tsaB – tRNA threonylcarbamoyladenosine biosynthesis protein TsaB in Bacillus subtilis

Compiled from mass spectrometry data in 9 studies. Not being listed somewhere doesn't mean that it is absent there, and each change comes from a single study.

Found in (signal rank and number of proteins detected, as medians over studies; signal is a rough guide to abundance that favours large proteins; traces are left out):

* pellicle biofilm — no. 990 of 2500 (1 study)
* spores and germinating cells — no. 820 of 1500 (1 study)
* cultured cells — no. 950 of 1700 (6 studies, 850 to 1100)
* spores — no. 980 of 1800 (1 study)

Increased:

* ymcA deletion vs wild type, before heat shock [Bacillus subtilis cultures grown in LB medium at 37 °C]: 2.8× (n=3)